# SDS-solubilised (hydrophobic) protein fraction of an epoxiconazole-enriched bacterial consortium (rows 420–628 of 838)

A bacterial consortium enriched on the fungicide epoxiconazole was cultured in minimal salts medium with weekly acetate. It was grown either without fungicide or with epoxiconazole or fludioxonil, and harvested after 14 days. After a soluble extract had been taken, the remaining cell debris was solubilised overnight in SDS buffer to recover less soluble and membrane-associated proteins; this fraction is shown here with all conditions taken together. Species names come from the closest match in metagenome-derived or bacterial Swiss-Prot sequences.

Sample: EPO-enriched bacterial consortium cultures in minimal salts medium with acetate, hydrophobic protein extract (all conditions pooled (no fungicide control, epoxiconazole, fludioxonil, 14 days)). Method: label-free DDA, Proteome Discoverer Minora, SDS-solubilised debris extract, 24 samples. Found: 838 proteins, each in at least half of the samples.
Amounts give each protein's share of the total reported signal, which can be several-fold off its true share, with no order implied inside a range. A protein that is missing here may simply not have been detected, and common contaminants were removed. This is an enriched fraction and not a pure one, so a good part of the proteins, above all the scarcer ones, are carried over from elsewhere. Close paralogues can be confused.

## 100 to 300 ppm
- ahcY, Adenosylhomocysteinase from Myxococcus xanthus
- alaS, Alanine--tRNA ligase from Paracidovorax citrulli
- aspS, Aspartate--tRNA(Asp/Asn) ligase from Paracidovorax citrulli
- atpD, ATP synthase subunit beta from Haemophilus influenzae
- atpD, ATP synthase subunit beta from Rhizobium etli
- atpD, ATP synthase subunit beta from Streptococcus agalactiae
- atpG, ATP synthase gamma chain from Methylobacillus flagellatus
- atpH, ATP synthase subunit delta from Methylobacillus flagellatus
- boh, 1-butanol dehydrogenase (quinone) from Thauera butanivorans
- clpA, ATP-dependent Clp protease ATP-binding subunit ClpA from Escherichia coli
- clpB, Chaperone protein ClpB from Vibrio vulnificus
- clpX, ATP-dependent Clp protease ATP-binding subunit ClpX from Cereibacter sphaeroides
- clpX, ATP-dependent Clp protease ATP-binding subunit ClpX from Paracidovorax citrulli
- cysS, Cysteine--tRNA ligase from Acidovorax sp.
- dapE, Succinyl-diaminopimelate desuccinylase from Acidovorax ebreus
- dnaK, Chaperone protein DnaK from Delftia acidovorans
- dnaK, Chaperone protein DnaK from Verminephrobacter eiseniae
- dnaK, Chaperone protein DnaK from Methylorubrum extorquens
- dxs, 1-deoxy-D-xylulose-5-phosphate synthase from Acidovorax ebreus
- efp, Elongation factor P from Delftia acidovorans
- erpA, Putative iron-sulfur cluster insertion protein ErpA from Paracidovorax citrulli
- fmt, Methionyl-tRNA formyltransferase from Polaromonas naphthalenivorans
- folD, Bifunctional protein FolD from Delftia acidovorans
- glnB, Nitrogen regulatory protein P-II from Rhizobium meliloti
- glpK2, Glycerol kinase 2 from Clostridium tetani
- gltX, Glutamate--tRNA ligase from Acidovorax sp.
- groEL, Chaperonin GroEL from Allochromatium vinosum
- groEL, Chaperonin GroEL from Azotobacter vinelandii
- guaB, Inosine-5'-monophosphate dehydrogenase from Rhizobium tropici
- hemL, Glutamate-1-semialdehyde 2,1-aminomutase from Nocardioides sp.
- hisD, Histidinol dehydrogenase from Nitrosomonas europaea
- hisZ, ATP phosphoribosyltransferase regulatory subunit from Delftia acidovorans
- hslU, ATP-dependent protease ATPase subunit HslU from Pseudoalteromonas atlantica
- ilvC, Ketol-acid reductoisomerase (NADP(+)) from Aromatoleum aromaticum
- infB, Translation initiation factor IF-2 from Paracidovorax citrulli
- iscS, Cysteine desulfurase IscS from Methylococcus capsulatus
- leuC, 3-isopropylmalate dehydratase large subunit from Paracidovorax citrulli
- lon, Lon protease from Azospirillum brasilense
- mdh, Malate dehydrogenase from Chelativorans sp.
- msbA, ATP-dependent lipid A-core flippase from Methylobacillus flagellatus
- murA, UDP-N-acetylglucosamine 1-carboxyvinyltransferase from Delftia acidovorans
- ndk, Nucleoside diphosphate kinase from Coxiella burnetii
- nrdA, Ribonucleoside-diphosphate reductase 1 subunit alpha from Salmonella typhimurium
- obg, GTPase Obg from Delftia acidovorans
- ompA, Outer membrane protein A from Bordetella avium
- pckG, Phosphoenolpyruvate carboxykinase [GTP] from Paraburkholderia phymatum
- plsX, Phosphate acyltransferase from Aliarcobacter butzleri
- pnp, Polyribonucleotide nucleotidyltransferase from Neisseria gonorrhoeae
- prfB, Peptide chain release factor 2 from Acidovorax sp.
- rho, Transcription termination factor Rho from Rickettsia typhi
- rmlA, Glucose-1-phosphate thymidylyltransferase from Escherichia coli
- rplB, Large ribosomal subunit protein uL2 from Sulfurovum sp.
- rplC, Large ribosomal subunit protein uL3 from Paraburkholderia phymatum
- rplM, Large ribosomal subunit protein uL13 from Methylobacillus flagellatus
- rplP, Large ribosomal subunit protein uL16 from Aliarcobacter butzleri
- rplW, Large ribosomal subunit protein uL23 from Methylobacillus flagellatus
- rpoA, DNA-directed RNA polymerase subunit alpha from Verminephrobacter eiseniae
- rpoB, DNA-directed RNA polymerase subunit beta from Pseudoalteromonas atlantica
- rpoB, DNA-directed RNA polymerase subunit beta from Methylibium petroleiphilum
- rpoC, DNA-directed RNA polymerase subunit beta' from Methylibium petroleiphilum
- rpoC, DNA-directed RNA polymerase subunit beta' from Albidiferax ferrireducens
- rpoC, DNA-directed RNA polymerase subunit beta' from Rhodospirillum centenum
- rpsC, Small ribosomal subunit protein uS3 from Rhodospirillum centenum
- rpsD, Small ribosomal subunit protein uS4 from Nautilia profundicola
- rpsG, Small ribosomal subunit protein uS7 from Hydrogenovibrio crunogenus
- rpsM, Small ribosomal subunit protein uS13 from Campylobacter curvus
- rpsS, Small ribosomal subunit protein uS19 from Verminephrobacter eiseniae
- serC, Phosphoserine aminotransferase from Polaromonas sp.
- tig, Trigger factor from Aliarcobacter butzleri
- tuf, Elongation factor Tu from Blochmanniella pennsylvanica
- tuf1, Elongation factor Tu from Hydrogenovibrio crunogenus
- tuf1, Elongation factor Tu from Xanthomonas euvesicatoria

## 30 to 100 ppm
- aceE, Pyruvate dehydrogenase E1 component from Haemophilus influenzae
- acsA, Acetyl-coenzyme A synthetase from Bradyrhizobium sp.
- adk, Adenylate kinase from Polynucleobacter necessarius  usual location: cytoplasm
- alr, Alanine racemase from Methylibium petroleiphilum
- apt, Adenine phosphoribosyltransferase from Acidovorax sp.  usual location: cytoplasm
- argG, Argininosuccinate synthase from Methylobacillus flagellatus  usual location: cytoplasm
- atpA, ATP synthase subunit alpha from Solidesulfovibrio magneticus  usual location: cell inner membrane
- atpA, ATP synthase subunit alpha from Delftia acidovorans  usual location: cell inner membrane
- atpA, ATP synthase subunit alpha from Parvibaculum lavamentivorans  usual location: cell inner membrane
- atpD, ATP synthase subunit beta from Helicobacter hepaticus  usual location: cell inner membrane
- atpD, ATP synthase subunit beta from Clostridium acetobutylicum  usual location: cell membrane
- atpG, ATP synthase gamma chain from Dechloromonas aromatica  usual location: cell inner membrane
- atpG, ATP synthase gamma chain from Paraburkholderia phytofirmans  usual location: cell inner membrane
- clpB, Chaperone protein ClpB from Bifidobacterium longum  usual location: cytoplasm
- cysN, Sulfate adenylyltransferase subunit 1 from Salmonella gallinarum
- Daci_4781, Nucleotide-binding protein Daci_4781 from Delftia acidovorans
- der, GTPase Der from Albidiferax ferrireducens
- dhaa, 3-hydroxy-D-aspartate aldolase from Paracoccus denitrificans
- dnaJ, Chaperone protein DnaJ from Burkholderia thailandensis  usual location: cytoplasm
- dnaK, Chaperone protein DnaK from Geobacter metallireducens
- dnaK, Chaperone protein DnaK from Thiobacillus denitrificans
- dnaK, Chaperone protein DnaK from Methylibium petroleiphilum
- dnaK, Chaperone protein DnaK from Lactobacillus johnsonii
- eno, Enolase from Methylorubrum populi  usual location: cytoplasm and secreted
- fabH, Beta-ketoacyl-[acyl-carrier-protein] synthase III from Verminephrobacter eiseniae  usual location: cytoplasm
- ffsA, Formylmethanofuran--tetrahydromethanopterin formyltransferase from Methylobacillus flagellatus  usual location: cytoplasm
- fhs, Formate--tetrahydrofolate ligase from Desulforapulum autotrophicum
- floA, Flotillin-like protein FloA from Alkaliphilus oremlandii  usual location: cell membrane and membrane raft
- folD, Bifunctional protein FolD from Aliarcobacter butzleri
- frr, Ribosome-recycling factor from Delftia acidovorans  usual location: cytoplasm
- ftsH, ATP-dependent zinc metalloprotease FtsH from Staphylococcus haemolyticus  usual location: cell membrane
- fusA, Elongation factor G from Nitratiruptor sp.  usual location: cytoplasm
- gatB, Aspartyl/glutamyl-tRNA(Asn/Gln) amidotransferase subunit B from Campylobacter jejuni
- gdhA, NADP-specific glutamate dehydrogenase from Haemophilus influenzae
- glgC, Glucose-1-phosphate adenylyltransferase from Methylobacillus flagellatus
- glmS, Glutamine--fructose-6-phosphate aminotransferase [isomerizing] from Xanthomonas campestris  usual location: cytoplasm
- glnA, Glutamine synthetase from Rhizobium leguminosarum  usual location: cytoplasm
- glpK, Glycerol kinase from Corynebacterium kroppenstedtii
- gpmA, 2,3-bisphosphoglycerate-dependent phosphoglycerate mutase from Methylibium petroleiphilum
- groEL, Chaperonin GroEL from Janthinobacterium sp.  usual location: cytoplasm
- groEL, Chaperonin GroEL from Klebsiella pneumoniae  usual location: cytoplasm
- groEL, Chaperonin GroEL from Granulibacter bethesdensis  usual location: cytoplasm
- groEL, Chaperonin GroEL from Oleidesulfovibrio alaskensis  usual location: cytoplasm
- groEL, Chaperonin GroEL from Chromohalobacter salexigens  usual location: cytoplasm
- groEL1, Chaperonin GroEL 1 from Chromobacterium violaceum  usual location: cytoplasm
- groEL1, Chaperonin GroEL 1 from Renibacterium salmoninarum  usual location: cytoplasm
- groEL1, Chaperonin GroEL 1 from Bradyrhizobium sp.  usual location: cytoplasm
- groES, Co-chaperonin GroES from Rickettsia bellii  usual location: cytoplasm
- hemE, Uroporphyrinogen decarboxylase from Delftia acidovorans  usual location: cytoplasm
- hfq, RNA-binding protein Hfq from Bordetella bronchiseptica
- hisB, Imidazoleglycerol-phosphate dehydratase from Aminomonas aminovorus  usual location: cytoplasm
- hisF, Imidazole glycerol phosphate synthase subunit HisF from Cupriavidus pinatubonensis  usual location: cytoplasm
- hisS, Histidine--tRNA ligase from Cupriavidus pinatubonensis  usual location: cytoplasm
- hom, Homoserine dehydrogenase from Methylobacillus glycogenes
- hppA, K(+)-insensitive pyrophosphate-energized proton pump from Rhizobium meliloti  usual location: cell inner membrane
- hppA, K(+)-insensitive pyrophosphate-energized proton pump from Xanthomonas axonopodis  usual location: cell inner membrane
- htpG, Chaperone protein HtpG from Aliarcobacter butzleri  usual location: cytoplasm
- htpG, Chaperone protein HtpG from Rickettsia typhi  usual location: cytoplasm
- htpG, Chaperone protein HtpG from Rhodopseudomonas palustris  usual location: cytoplasm
- htpG1, Chaperone protein HtpG from Methylobacillus flagellatus  usual location: cytoplasm
- hupB, DNA-binding protein HU-beta from Pseudomonas aeruginosa
- infB, Translation initiation factor IF-2 from Aliarcobacter butzleri  usual location: cytoplasm
- lepA, Elongation factor 4 from Delftia acidovorans  usual location: cell inner membrane
- leuA, 2-isopropylmalate synthase from Thiobacillus denitrificans  usual location: cytoplasm
- leuA, 2-isopropylmalate synthase from Aliarcobacter butzleri  usual location: cytoplasm
- leuA, 2-isopropylmalate synthase from Leptothrix cholodnii  usual location: cytoplasm
- leuD, 3-isopropylmalate dehydratase small subunit from Delftia acidovorans
- leuS, Leucine--tRNA ligase from Delftia acidovorans  usual location: cytoplasm
- lldD, L-lactate dehydrogenase from Allorhizobium ampelinum  usual location: cell inner membrane
- lldD, L-lactate dehydrogenase from Xanthomonas oryzae  usual location: cell inner membrane
- mch, Methenyltetrahydromethanopterin cyclohydrolase from Methylophilus methylotrophus  usual location: cytoplasm
- mdh, Malate dehydrogenase from Cupriavidus taiwanensis
- mdh, Malate dehydrogenase from Beijerinckia indica
- metK, S-adenosylmethionine synthase from Rhodospirillum centenum  usual location: cytoplasm
- mop, Aldehyde oxidoreductase from Megalodesulfovibrio gigas
- napA, Periplasmic nitrate reductase from Dechloromonas aromatica  usual location: periplasm
- nusB, Transcription antitermination protein NusB from Variovorax paradoxus
- nusB, Transcription antitermination protein NusB from Methylobacillus flagellatus
- obg, GTPase Obg from Polaromonas naphthalenivorans  usual location: cytoplasm
- pepA, Probable cytosol aminopeptidase from Methylobacillus flagellatus  usual location: cytoplasm
- pgi, Glucose-6-phosphate isomerase from Methylobacillus flagellatus  usual location: cytoplasm
- pgk, Phosphoglycerate kinase from Methylobacillus flagellatus  usual location: cytoplasm
- pheS, Phenylalanine--tRNA ligase alpha subunit from Methylobacillus flagellatus  usual location: cytoplasm
- pmdD, 2-pyrone-4,6-dicarbaxylate hydrolase from Comamonas testosteroni
- pnp, Polyribonucleotide nucleotidyltransferase from Rhizobium johnstonii  usual location: cytoplasm
- proA, Gamma-glutamyl phosphate reductase from Acidovorax ebreus  usual location: cytoplasm
- proS, Proline--tRNA ligase from Methylobacillus flagellatus  usual location: cytoplasm
- proS, Proline--tRNA ligase from Bordetella bronchiseptica  usual location: cytoplasm
- pstB, Phosphate import ATP-binding protein PstB from Methylobacillus flagellatus  usual location: cell inner membrane
- purA, Adenylosuccinate synthetase from Methylobacillus flagellatus  usual location: cytoplasm
- purC, Phosphoribosylaminoimidazole-succinocarboxamide synthase from Methylobacillus flagellatus
- pyrD, Dihydroorotate dehydrogenase (quinone) from Delftia acidovorans  usual location: cell membrane
- pyrG, CTP synthase from Thiobacillus denitrificans
- recA, Protein RecA from Aliarcobacter butzleri  usual location: cytoplasm
- recA, Protein RecA from Coxiella burnetii  usual location: cytoplasm
- rplB, Large ribosomal subunit protein uL2 from Pseudomonas fluorescens
- rplC, Large ribosomal subunit protein uL3 from Agrobacterium fabrum
- rplC, Large ribosomal subunit protein uL3 from Methylibium petroleiphilum
- rplE, Large ribosomal subunit protein uL5 from Psychromonas ingrahamii
- rplF, Large ribosomal subunit protein uL6 from Campylobacter lari
- rplJ, Large ribosomal subunit protein uL10 from Agrobacterium fabrum
- rplL, Large ribosomal subunit protein bL12 from Cytophaga hutchinsonii
- rplS, Large ribosomal subunit protein bL19 from Rhodospirillum centenum
- rplV, Large ribosomal subunit protein uL22 from Stutzerimonas stutzeri
- rplW, Large ribosomal subunit protein uL23 from Stenotrophomonas maltophilia
- rpmB, Large ribosomal subunit protein bL28 from Dechloromonas aromatica
- rpoB, DNA-directed RNA polymerase subunit beta from Polynucleobacter asymbioticus
- rpoB, DNA-directed RNA polymerase subunit beta from Rhodospirillum centenum
- rpoB, DNA-directed RNA polymerase subunit beta from Albidiferax ferrireducens
- rpoD, RNA polymerase sigma factor RpoD from Pseudomonas protegens  usual location: cytoplasm
- rpsA, Small ribosomal subunit protein bS1 from Rhizobium meliloti
- rpsA, Small ribosomal subunit protein bS1 from Pseudomonas aeruginosa
- rpsC, Small ribosomal subunit protein uS3 from Polaromonas sp.
- rpsI, Small ribosomal subunit protein uS9 from Flavobacterium psychrophilum
- rpsK, Small ribosomal subunit protein uS11 from Pseudoalteromonas atlantica
- secA, Protein translocase subunit SecA from Xanthomonas oryzae  usual location: cell inner membrane and cytoplasm
- secA, Protein translocase subunit SecA from Variovorax paradoxus  usual location: cell inner membrane and cytoplasm
- secA, Protein translocase subunit SecA from Aliarcobacter butzleri  usual location: cell inner membrane and cytoplasm
- smpB, SsrA-binding protein from Acidovorax sp.  usual location: cytoplasm
- sucC, Succinate--CoA ligase [ADP-forming] subunit beta from Methylobacillus flagellatus
- sucC, Succinate--CoA ligase [ADP-forming] subunit beta from Rhodospirillum centenum
- thiC, Phosphomethylpyrimidine synthase from Polaromonas sp.
- thrS, Threonine--tRNA ligase from Bordetella bronchiseptica  usual location: cytoplasm
- thrS, Threonine--tRNA ligase from Acidovorax sp.  usual location: cytoplasm
- thrS, Threonine--tRNA ligase from Paracidovorax citrulli  usual location: cytoplasm
- tig, Trigger factor from Variovorax paradoxus  usual location: cytoplasm
- tolB, Tol-Pal system protein TolB from Methylobacillus flagellatus  usual location: periplasm
- trpB, Tryptophan synthase beta chain from Methylobacillus flagellatus
- tuf, Elongation factor Tu from Stigmatella aurantiaca  usual location: cytoplasm
- tuf, Elongation factor Tu from Nitratiruptor sp.  usual location: cytoplasm
- tuf, Elongation factor Tu from Carsonella ruddii  usual location: cytoplasm
- tuf, Elongation factor Tu from Francisella tularensis  usual location: cytoplasm
- tuf1, Elongation factor Tu from Clostridium novyi  usual location: cytoplasm
- tuf1, Elongation factor Tu from Rhodopseudomonas palustris  usual location: cytoplasm
- tufA, Elongation factor Tu from Mesorhizobium japonicum  usual location: cytoplasm
- ubiB, Probable protein kinase UbiB from Delftia acidovorans  usual location: cell inner membrane
- ugpC, sn-glycerol-3-phosphate import ATP-binding protein UgpC from Bordetella avium  usual location: cell inner membrane